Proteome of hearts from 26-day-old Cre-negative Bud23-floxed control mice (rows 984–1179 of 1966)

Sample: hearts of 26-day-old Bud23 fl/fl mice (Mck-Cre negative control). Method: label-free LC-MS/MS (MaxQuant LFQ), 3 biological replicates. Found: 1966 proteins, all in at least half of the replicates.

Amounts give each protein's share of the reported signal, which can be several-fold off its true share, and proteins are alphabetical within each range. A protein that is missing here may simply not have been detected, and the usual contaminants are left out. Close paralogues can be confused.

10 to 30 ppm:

| gene name | accession | name |
| --- | --- | --- |
| Abcb10 | Q9JI39 | ATP-binding cassette sub-family B member 10, mitochondrial |
| Abce1 | P61222 | ATP-binding cassette sub-family E member 1 |
| Acaca | Q5SWU9 | Acetyl-CoA carboxylase 1 |
| Acot7 | Q91V12 | Cytosolic acyl coenzyme A thioester hydrolase |
| Acp6 | Q8BP40 | Lysophosphatidic acid phosphatase type 6 |
| Acyp2 | P56375 | Acylphosphatase-2 |
| Adipoq | Q60994 | Adiponectin |
| Aimp2 | Q8R010 | Aminoacyl tRNA synthase complex-interacting multifunctional protein 2 |
| Alad | P10518 | Delta-aminolevulinic acid dehydratase |
| Alyref/Alyref2 | O08583 | THO complex subunit 4 |
| Ank1 | Q02357 | Ankyrin-1 |
| Anxa4 | P97429 | Annexin A4 |
| Ap2m1 | P84091 | AP-2 complex subunit mu |
| Apeh | Q8R146 | Acylamino-acid-releasing enzyme |
| Arhgdib | Q61599 | Rho GDP-dissociation inhibitor 2 |
| Aspn | Q99MQ4 | Asporin |
| Atp1b3 | P97370 | Sodium/potassium-transporting ATPase subunit beta-3 |
| Atp5if1 | O35143 | ATPase inhibitor, mitochondrial |
| Atp6v1a | P50516 | V-type proton ATPase catalytic subunit A |
| Atpaf2 | Q91YY4 | ATP synthase mitochondrial F1 complex assembly factor 2 |
| Banf1 | O54962 | Barrier-to-autointegration factor |
| Bpgm | P15327 | Bisphosphoglycerate mutase |
| Btf3l4 | Q9CQH7 | Transcription factor BTF3 homolog 4 |
| Bzw2 | Q91VK1 | eIF5-mimic protein 1 |
| Capns1 | O88456 | Calpain small subunit 1 |
| Capza1 | P47753 | F-actin-capping protein subunit alpha-1 |
| Cast | P51125 | Calpastatin |
| Cav2 | Q9WVC3 | Caveolin-2 |
| Cav3 | P51637 | Caveolin-3 |
| Cbx3 | P23198 | Chromobox protein homolog 3 |
| Cdc37 | Q61081 | Hsp90 co-chaperone Cdc37 |
| Clic1 | Q9Z1Q5 | Chloride intracellular channel protein 1 |
| Clip1 | Q922J3 | CAP-Gly domain-containing linker protein 1 |
| Cmbl | Q8R1G2 | Carboxymethylenebutenolidase homolog |
| Copb2 | O55029 | Coatomer subunit beta' |
| Cops3 | O88543 | COP9 signalosome complex subunit 3 |
| Cops6 | O88545 | COP9 signalosome complex subunit 6 |
| Coro1b | Q9WUM3 | Coronin-1B |
| Cpox | P36552 | Oxygen-dependent coproporphyrinogen-III oxidase, mitochondrial |
| Cpt1a | P97742 | Carnitine O-palmitoyltransferase 1, liver isoform |
| Cryz | P47199 | Quinone oxidoreductase |
| Ctnnd1 | P30999 | Catenin delta-1 |
| Cyb5r1 | Q9DB73 | NADH-cytochrome b5 reductase 1 |
| Dync1li1 | Q8R1Q8 | Cytoplasmic dynein 1 light intermediate chain 1 |
| Dynlrb1 | P62627 | Dynein light chain roadblock-type 1 |
| Ecpas | Q6PDI5 | Proteasome adapter and scaffold protein ECM29 |
| Eif1/Eif1b | P48024 | Eukaryotic translation initiation factor 1 |
| Eif2s2 | Q99L45 | Eukaryotic translation initiation factor 2 subunit 2 |
| Eif3e | P60229 | Eukaryotic translation initiation factor 3 subunit E |
| Eif3i | Q9QZD9 | Eukaryotic translation initiation factor 3 subunit I |
| Eif3k | Q9DBZ5 | Eukaryotic translation initiation factor 3 subunit K |
| Eif3m | Q99JX4 | Eukaryotic translation initiation factor 3 subunit M |
| Eif4h | Q9WUK2 | Eukaryotic translation initiation factor 4H |
| Eif5 | P59325 | Eukaryotic translation initiation factor 5 |
| Elavl1 | P70372 | ELAV-like protein 1 |
| Eloc | P83940 | Elongin-C |
| Erp44 | Q9D1Q6 | Endoplasmic reticulum resident protein 44 |
| Etf1 | Q8BWY3 | Eukaryotic peptide chain release factor subunit 1 |
| Ethe1 | Q9DCM0 | Persulfide dioxygenase ETHE1, mitochondrial |
| Ezr | P26040 | Ezrin |
| F13a1 | Q8BH61 | Coagulation factor XIII A chain |
| Fahd2a | Q3TC72 | Oxaloacetate tautomerase Fahd2a, mitochondrial |
| Farsb | Q9WUA2 | Phenylalanine--tRNA ligase beta subunit |
| Fkbp2 | P45878 | Peptidyl-prolyl cis-trans isomerase FKBP2 |
| Fkbp4 | P30416 | Peptidyl-prolyl cis-trans isomerase FKBP4 |
| Fscn1 | Q61553 | Fascin |
| Fxr1 | Q61584 | RNA-binding protein FXR1 |
| Glg1 | Q61543 | Golgi apparatus protein 1 |
| Gls | D3Z7P3 | Glutaminase kidney isoform, mitochondrial |
| Gpc1 | Q9QZF2 | Glypican-1 |
| Gpd1l | Q3ULJ0 | Glycerol-3-phosphate dehydrogenase 1-like protein |
| Gpx3 | P46412 | Glutathione peroxidase 3 |
| Gstm5 | P48774 | Glutathione S-transferase Mu 5 |
| Hagh | Q99KB8 | Hydroxyacylglutathione hydrolase, mitochondrial |
| Hars1 | Q61035 | Histidine--tRNA ligase, cytoplasmic |
| Hdhd2 | Q3UGR5 | Haloacid dehalogenase-like hydrolase domain-containing protein 2 |
| Hnrnpul2 | Q00PI9 | Heterogeneous nuclear ribonucleoprotein U-like protein 2 |
| Hspa12b | Q9CZJ2 | Heat shock 70 kDa protein 12B |
| Htra2 | Q9JIY5 | Serine protease HTRA2, mitochondrial |
| Ipo7 | Q9EPL8 | Importin-7 |
| Itih1 | Q61702 | Inter-alpha-trypsin inhibitor heavy chain H1 |
| Kpna4 | O35343 | Importin subunit alpha-3 |
| Kyat1 | Q8BTY1 | Kynurenine--oxoglutarate transaminase 1 |
| Lactb | Q9EP89 | Serine beta-lactamase-like protein LACTB, mitochondrial |
| Limch1 | Q3UH68 | LIM and calponin homology domains-containing protein 1 |
| Lrrc59 | Q922Q8 | Leucine-rich repeat-containing protein 59 |
| Ltbp4 | Q8K4G1 | Latent-transforming growth factor beta-binding protein 4 |
| Ly6c1/Ly6c2 | P0CW02 | Lymphocyte antigen 6C1 |
| Map2k2 | Q63932 | Dual specificity mitogen-activated protein kinase kinase 2 |
| Matr3 | Q8K310 | Matrin-3 |
| Mcam | Q8R2Y2 | Cell surface glycoprotein MUC18 |
| Mdp1 | Q9D967 | Magnesium-dependent phosphatase 1 |
| Memo1 | Q91VH6 | Protein MEMO1 |
| Micos10 | Q7TNS2 | MICOS complex subunit Mic10 |
| Mpst | Q99J99 | 3-mercaptopyruvate sulfurtransferase |
| Mrpl23 | O35972 | Large ribosomal subunit protein uL23m |
| Mrpl28 | Q9D1B9 | Large ribosomal subunit protein bL28m |
| Mrpl45 | Q9D0Q7 | Large ribosomal subunit protein mL45 |
| Mrpl9 | Q99N94 | Large ribosomal subunit protein bL9m |
| Mrps23 | Q8VE22 | Small ribosomal subunit protein mS23 |
| Mrps27 | Q8BK72 | Small ribosomal subunit protein mS27 |
| Msrb2 | Q78J03 | Methionine-R-sulfoxide reductase B2, mitochondrial |
| Mtap | Q9CQ65 | S-methyl-5'-thioadenosine phosphorylase |
| Mtarc2 | Q922Q1 | Mitochondrial amidoxime reducing component 2 |
| Mtatp6 | P00848 | ATP synthase F(0) complex subunit a |
| Mtch1 | Q791T5 | Mitochondrial carrier homolog 1 |
| Mtx1 | P47802 | Metaxin-1 |
| Myadm | O35682 | Myeloid-associated differentiation marker |
| Myh14 | Q6URW6 | Myosin-14 |
| Nars1 | Q8BP47 | Asparagine--tRNA ligase, cytoplasmic |
| Ndufaf3 | Q9JKL4 | NADH dehydrogenase [ubiquinone] 1 alpha subcomplex assembly factor 3 |
| Ndufv3 | Q8BK30 | NADH dehydrogenase [ubiquinone] flavoprotein 3, mitochondrial |
| Nfs1 | Q9Z1J3 | Cysteine desulfurase |
| Nfu1 | Q9QZ23 | NFU1 iron-sulfur cluster scaffold homolog, mitochondrial |
| Nono | Q99K48 | Non-POU domain-containing octamer-binding protein |
| Nudt8 | Q9CR24 | Mitochondrial coenzyme A diphosphatase NUDT8 |
| Obsl1 | D3YYU8 | Obscurin-like protein 1 |
| Ogn | Q62000 | Mimecan |
| Opa3 | Q505D7 | Optic atrophy 3 protein homolog |
| Oxnad1 | Q8VE38 | Oxidoreductase NAD-binding domain-containing protein 1 |
| Pafah1b1 | P63005 | Platelet-activating factor acetylhydrolase IB subunit beta |
| Pakap | O54931 | PALM2-AKAP2 fusion protein |
| Palld | Q9ET54 | Palladin |
| Pam | P97467 | Peptidyl-glycine alpha-amidating monooxygenase |
| Pam16 | Q9CQV1 | Mitochondrial import inner membrane translocase subunit TIM16 |
| Parva | Q9EPC1 | Alpha-parvin |
| Pdia4 | P08003 | Protein disulfide-isomerase A4 |
| Pitpna | P53810 | Phosphatidylinositol transfer protein alpha isoform |
| Plpbp | Q9Z2Y8 | Pyridoxal phosphate homeostasis protein |
| Popdc1 | Q9ES83 | Popeye domain-containing protein 1 |
| Por | P37040 | NADPH--cytochrome P450 reductase |
| Ppic | P30412 | Peptidyl-prolyl cis-trans isomerase C |
| Ppp2r5a | Q6PD03 | Serine/threonine-protein phosphatase 2A 56 kDa regulatory subunit alpha isoform |
| Prkag1 | O54950 | 5'-AMP-activated protein kinase subunit gamma-1 |
| Prodh | Q9WU79 | Proline dehydrogenase 1, mitochondrial |
| Prpf19 | Q99KP6 | Pre-mRNA-processing factor 19 |
| Psmb2 | Q9R1P3 | Proteasome subunit beta type-2 |
| Psmb3 | Q9R1P1 | Proteasome subunit beta type-3 |
| Psmb4 | P99026 | Proteasome subunit beta type-4 |
| Psmb6 | Q60692 | Proteasome subunit beta type-6 |
| Psmd8 | Q9CX56 | 26S proteasome non-ATPase regulatory subunit 8 |
| Ptgis | O35074 | Prostacyclin synthase |
| Ptpn11 | P35235 | Tyrosine-protein phosphatase non-receptor type 11 |
| Rad23b | P54728 | UV excision repair protein RAD23 homolog B |
| Ranbp1 | P34022 | Ran-specific GTPase-activating protein |
| Rap1a | P62835 | Ras-related protein Rap-1A |
| Rbbp7 | Q60973 | Histone-binding protein RBBP7 |
| Rbpms | Q9WVB0 | RNA-binding protein with multiple splicing |
| Rdx | P26043 | Radixin |
| Rpl29 | P47915 | Large ribosomal subunit protein eL29 |
| Rpl36 | P47964 | Large ribosomal subunit protein eL36 |
| Rpl37a | P61514 | Large ribosomal subunit protein eL43 |
| Rps27l | Q6ZWY3 | Small ribosomal subunit protein eS27-like |
| Rps29 | P62274 | Small ribosomal subunit protein uS14 |
| Rras2 | P62071 | Ras-related protein R-Ras2 |
| Rrbp1 | Q99PL5 | Ribosome-binding protein 1 |
| Rsu1 | Q01730 | Ras suppressor protein 1 |
| RTRAF | Q9CQE8 | RNA transcription, translation and transport factor protein |
| S100a10 | P08207 | Protein S100-A10 |
| S100a6 | P14069 | Protein S100-A6 |
| Sars1 | P26638 | Serine--tRNA ligase, cytoplasmic |
| Sec13 | Q9D1M0 | Protein SEC13 homolog |
| Sec22b | O08547 | Vesicle-trafficking protein SEC22b |
| Sec31a | Q3UPL0 | Protein transport protein Sec31A |
| Slc12a7 | Q9WVL3 | Solute carrier family 12 member 7 |
| Slc25a22 | Q9D6M3 | Mitochondrial glutamate carrier 1 |
| Slc44a2 | Q8BY89 | Choline transporter-like protein 2 |
| Snrpd1 | P62315 | Small nuclear ribonucleoprotein Sm D1 |
| Sntb1 | Q99L88 | Beta-1-syntrophin |
| Sri | Q6P069 | Sorcin |
| Srsf1 | Q6PDM2 | Serine/arginine-rich splicing factor 1 |
| Srsf3 | P84104 | Serine/arginine-rich splicing factor 3 |
| Stat3 | P42227 | Signal transducer and activator of transcription 3 |
| Stoml2 | Q99JB2 | Stomatin-like protein 2, mitochondrial |
| Stt3a | P46978 | Dolichyl-diphosphooligosaccharide--protein glycosyltransferase subunit STT3A |
| Suox | Q8R086 | Sulfite oxidase, mitochondrial |
| Tcap | O70548 | Telethonin |
| Tfam | P40630 | Transcription factor A, mitochondrial |
| Thbs1 | P35441 | Thrombospondin-1 |
| Tmem126a | Q9D8Y1 | Transmembrane protein 126A |
| Tmem38a | Q3TMP8 | Trimeric intracellular cation channel type A |
| Tpm2 | P58774 | Tropomyosin beta chain |
| Tppp3 | Q9CRB6 | Tubulin polymerization-promoting protein family member 3 |
| Tst | P52196 | Thiosulfate sulfurtransferase |
| Twf2 | Q9Z0P5 | Twinfilin-2 |
| Txnrd1 | Q9JMH6 | Thioredoxin reductase 1, cytoplasmic |
| Ube2v1/Ube2v2 | Q9CZY3 | Ubiquitin-conjugating enzyme E2 variant 1 |
| Upf1 | Q9EPU0 | Regulator of nonsense transcripts 1 |
| Uso1 | Q9Z1Z0 | General vesicular transport factor p115 |
| Vars1 | Q9Z1Q9 | Valine--tRNA ligase |
| Vat1 | Q62465 | Synaptic vesicle membrane protein VAT-1 homolog |
| Vps26a | P40336 | Vacuolar protein sorting-associated protein 26A |
| Vps29 | Q9QZ88 | Vacuolar protein sorting-associated protein 29 |
| Vwa5a | Q99KC8 | von Willebrand factor A domain-containing protein 5A |
| Wfs1 | P56695 | Wolframin |
| Xpo1 | Q6P5F9 | Exportin-1 |